Ppp4c (Serine/threonine-protein phosphatase) in Cricetulus griseus [G3I4H5]

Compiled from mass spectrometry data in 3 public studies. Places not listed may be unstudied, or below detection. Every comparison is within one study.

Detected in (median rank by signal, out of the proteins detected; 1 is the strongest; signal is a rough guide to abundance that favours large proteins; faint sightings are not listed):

CHO-K1 cells — no. 1500 of 4400 (3 studies, 1000 to 2300)
CHO-K1GS cells — no. 2400 of 4700 (1 study)

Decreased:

non-antibody-producing CHO-K1GS cells grown in shake-flask culture | stationary phase (168 h) vs exponential growth phase (96 h) | 2-fold (n=4)